# CBS2 (Cytochrome B translational activator CBS2), Saccharomyces cerevisiae

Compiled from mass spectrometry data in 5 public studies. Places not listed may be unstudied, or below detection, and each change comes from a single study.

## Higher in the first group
- nitrogen limitation (C/N 30) vs carbon limitation — Saccharomyces cerevisiae chemostat cultures at dilution rate 0.2 per hour — 2.4x (n=2)
- nitrogen limitation (C/N 50) vs carbon limitation — Saccharomyces cerevisiae chemostat cultures at dilution rate 0.2 per hour — 3.5x (n=2)
- nitrogen limitation (C/N 115) vs carbon limitation — Saccharomyces cerevisiae chemostat cultures at dilution rate 0.2 per hour — 3.8x (n=2)
- desiccated and rehydrated soluble fraction vs total lysate — clarified lysate of Saccharomyces cerevisiae BY4742 cells from log-phase culture — 2.3x (n=3)

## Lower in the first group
- 8 mM DTT (2 h) vs untreated — whole-cell homogenate of Saccharomyces cerevisiae (strain SSY122) cells grown in SCD medium — quantified only in untreated (n=3)
- 2 ug/ml tunicamycin (3 h) vs untreated — whole-cell homogenate of Saccharomyces cerevisiae (strain SSY122) cells grown in SCD medium — quantified only in untreated (n=3)

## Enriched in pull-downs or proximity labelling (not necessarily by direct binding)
- His-Hsc82 pull-down vs untagged strain pull-down — cobalt-affinity pull-downs from UV-irradiated Saccharomyces cerevisiae W303 cells — quantified only in His-Hsc82 WT (n=3)
- FLAG-tagged Jlp2 pull-down vs HA-tagged Jlp2 control — anti-FLAG pull-downs from Saccharomyces cerevisiae cells — 8.2x (n=4)